## Danio rerio acbd7 – Acbd7 protein [Q4V8S5]

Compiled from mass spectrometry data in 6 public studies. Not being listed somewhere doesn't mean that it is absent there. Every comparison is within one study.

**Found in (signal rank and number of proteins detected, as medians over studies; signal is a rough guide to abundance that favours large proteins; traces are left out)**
• liver [rank 280 of 5200 (1 study)]
• eye [rank 180 of 1700 (2 studies, 120 to 240)]
• medulla oblongata [rank 110 of 580 (1 study)]
• tectum and habenula [rank 220 of 720 (1 study)]
• atrium [rank 1400 of 5300 (1 study)]
• ventricle [rank 1700 of 5000 (1 study)]
• larval trunk [rank 3100 of 5700 (1 study)]

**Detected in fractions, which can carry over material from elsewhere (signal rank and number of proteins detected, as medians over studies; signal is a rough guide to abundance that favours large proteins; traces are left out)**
• retina photoreceptors, outer segments [rank 120 of 1000 (1 study)]